Cer 18:2;O2/25:0

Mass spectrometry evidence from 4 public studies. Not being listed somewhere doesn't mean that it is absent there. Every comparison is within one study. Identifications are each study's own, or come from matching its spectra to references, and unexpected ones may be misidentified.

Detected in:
• liver (Mus musculus)	2 studies
• HEK293 cells (Homo sapiens)	1 study
• blood plasma (Homo sapiens)	1 study
• adrenal gland (Mus musculus)	1 study
• kidney (Mus musculus)	1 study
• white adipose tissue (Mus musculus)	1 study
• lung (Mus musculus)	1 study
• lung (Mus musculus with Mycobacterium tuberculosis)	1 study
• liver tumor (Mus musculus)	1 study